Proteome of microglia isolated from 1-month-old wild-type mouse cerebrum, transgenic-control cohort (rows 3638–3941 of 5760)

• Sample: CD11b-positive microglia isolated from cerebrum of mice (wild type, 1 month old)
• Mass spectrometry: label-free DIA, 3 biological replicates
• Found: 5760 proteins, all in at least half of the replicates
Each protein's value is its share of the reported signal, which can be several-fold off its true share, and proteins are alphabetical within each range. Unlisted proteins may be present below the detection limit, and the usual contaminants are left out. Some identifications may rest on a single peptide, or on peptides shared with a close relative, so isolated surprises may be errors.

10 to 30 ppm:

• Aamdc
• Abca2
• Abcb1b
• Abhd10
• Abhd11
• Abhd6
• Acbd5
• Adam17
• Ag2
• Agfg2
• Agpat5
• Aida
• Aim2
• Akap10
• Akt2
• Alox15
• Ankib1
• Aopep
• Ap1g2
• Ap3m2
• Arap3
• Arfgef2
• Arl10
• Arl11
• Armc1
• Armt1
• Atp6v1g2
• B3galnt1
• Bag5
• Bcas3
• Bet1
• Bysl
• Bzw2
• Calcoco1
• Ccdc25
• Ccdc88a
• Cd2bp2
• Cd38
• Cetn2
• Cfap20
• Chp1
• Clcn5
• Clpb
• Clpx
• Cnot9
• Cog1
• Cpsf4
• Cradd
• Crebbp
• Crnkl1
• Csnk1g3
• Cstf1
• Ctdsp1
• Ctnna1
• Cul4a
• Cwc15
• Cyp4v2
• D3Ertd751e
• Daam2
• Ddhd2
• Dhrs11
• Dhrs3
• Dmac1
• Dop1b
• Dtd1
• Dusp22
• Eef2k
• Eif2ak4
• Eif2b2
• Eif4ebp1
• Enpp6
• Eogt
• Epx
• Ero1a
• Etfrf1
• Evi2b
• Exosc8
• Fahd1
• Fam3a
• Fam98a
• Fbxo4
• Fdps
• Fibp
• Fig4
• Fip1l1
• Fkbp9
• Flcn
• Flnb
• Fuom
• Gde1
• Gga3
• Gk
• Gpr84
• Grem2
• Gtf2b
• Gtf2f2
• Gtpbp4
• H2ac25/Hist1h2af/H2ac12/…
• H2bc26/H2bu2
• Haao
• Hdgfl2
• Hectd1
• Hectd3
• Hgsnat
• Higd2a
• Hps1
• Hspa1b/Hspa1a
• Hyal1
• Ifi211
• Ifit2
• Il18
• Impdh1
• Ints3
• Ipo13
• Irf2bp2
• Irf2bpl
• Itga5
• Jam3
• Jmjd6
• Kif13a
• Kxd1
• Kyat1
• Lair1
• Lars2
• Lclat1
• Lgsn
• Limk1
• Lipf
• Lpar6
• Lrba
• Lrrk1
• Luc7l
• Mad2l1
• Man2b2
• Mapre2
• Mbd3
• Mcat
• Mcee
• Med28
• Mef2a
• Metap1
• Mettl14
• Mettl26
• Mindy3
• Mmab
• Mob3a
• Morc3
• Mrpl45
• Mrps5
• Mtmr12
• Mvb12a
• Napepld
• Ncor1
• Ndrg1
• Ndufaf7
• Nek6
• Nelfa
• Nfkbia
• Nfyc
• Ngly1
• Nkap
• Nmt2
• Npm3
• Nptxr
• Ntaq1
• Nudt12
• Nup133
• Nup35
• Nup37
• Nup43
• Oas1a
• Omg
• Ormdl1
• Ormdl3
• Ovca2
• Pcbd2
• Pdxp
• Pex3
• Pgap1
• Phkg2
• Pid1
• Pla2g7
• Polr2e
• Pou2f1
• Ppip5k2
• Ppp2r2d
• Ppp4r2
• Prkd3
• Prkra
• Prnp
• Pros1
• Prpf4
• Prpf6
• Psen1
• Ptdss1
• Ptpn9
• Pyhin1
• Transmembrane protein C1orf162 homolog (Q3U7U4)
• Transmembrane protein C16orf54 homolog (Q8C708)
• Uncharacterized protein C11orf98 homolog (Q9D937)
• Rab22a
• Rab4a
• Rabif
• Ranbp9
• Rap1gap
• Rbm22
• Rbm27
• Rbm47
• Retreg1
• Rhbdd1
• Rmnd1
• Rnf2
• Rnps1
• RO60
• Rpa3
• Rps15
• Saal1
• Sall1
• Scrn2
• Sel1l
• Senp7
• Serpinh1
• Setd7
• Sil1
• Slc12a4
• Slc16a10
• Slc23a2
• Slc27a1
• Slc30a6
• Slc30a9
• Slc35e1
• Slc35f6
• Slc50a1
• Slc6a1
• Slc9a1
• Slirp
• Smap
• Smarca4
• Smim1
• Smndc1
• Smpd4
• Snx14
• Snx24
• Snx8
• Son
• Spag7
• Spast
• Sptlc1
• Srr
• Srsf10
• Steep1
• Stk26
• Stk38l
• Strn4
• Stx5
• Sult1a1
• Sumf2
• Suox
• Svil
• Swi5
• Tanc2
• Tars2
• Tbc1d10b
• Tes
• Tgfbrap1
• Thoc6
• Timm22
• Timm29
• Timm8b
• Timp2
• Tmem120a
• Tmem192
• Tmem35b
• Tmem68
• Tmem9b
• Tmtc3
• Tomm7
• Tradd
• Trappc14
• Trem2
• Trim2
• Trmt6
• Trp53i11
• Ttyh3
• Tubal3
• Tvp23b
• Ubap1
• Ube2d1
• Ube4b
• Ugt8
• Upk1b
• Uqcc1
• Use1
• Vamp4
• Vipas39
• Wtap
• Wwp2
• Xpo4
• Yif1b
• Zc3h4
• Zc3hc1
• Zcchc8
• Znf638
• Znrf2